**3-Aminosalicylic acid**

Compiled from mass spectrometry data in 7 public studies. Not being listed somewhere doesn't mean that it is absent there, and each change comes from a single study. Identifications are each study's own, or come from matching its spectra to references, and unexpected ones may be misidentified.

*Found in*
fruit (Eriobotrya japonica) [1 study]
blood plasma (Homo sapiens) [1 study]
feces (Homo sapiens) [1 study]
urine (Homo sapiens) [1 study]
blood serum (Mus musculus with Bacteroides thetaiotaomicron) [1 study]
blood serum (Mus musculus with Clostridium sporogenes) [1 study]
urine (Mus musculus) [1 study]
urine (Mus musculus with Bacteroides thetaiotaomicron with Collinsella aerofaciens with Eubacterium rectale with Parabacteroides distasonis with Edwardsiella tarda) [1 study]
urine (Mus musculus with Bacteroides thetaiotaomicron with Collinsella aerofaciens with Eubacterium rectale with Parabacteroides distasonis with Edwardsiella tarda with Clostridium sporogenes) [1 study]
leaf (Oryza sativa) [1 study]
stromatolite mat (microbial community) [1 study]

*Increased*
urine of adult male Swiss Webster mice | six-member bacterial community vs germ-free | 9.7× (n=3)